Glycine max LOC100792416 (EF-hand domain-containing protein)

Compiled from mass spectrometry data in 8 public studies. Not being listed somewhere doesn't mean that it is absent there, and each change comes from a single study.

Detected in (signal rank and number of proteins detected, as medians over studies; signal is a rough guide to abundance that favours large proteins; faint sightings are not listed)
seed — rank 44 of 3500 (1 study)
tofu — rank 74 of 1300 (1 study)
alternative protein food — rank 180 of 4300 (1 study)
leaf — rank 800 of 4500 (2 studies, 580 to 1000)
root — rank 910 of 5500 (1 study)
radicle — rank 760 of 3100 (1 study)

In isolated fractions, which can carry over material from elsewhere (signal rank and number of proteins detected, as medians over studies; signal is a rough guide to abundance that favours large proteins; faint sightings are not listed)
seed, protein isolate — rank 42 of 220 (1 study)

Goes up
roots including hypocotyl of 4-day-old soybean seedlings, flooding-tolerant mutant line; flooding (2 days) vs non-flooded, in mutant line: 2.1× (n=3)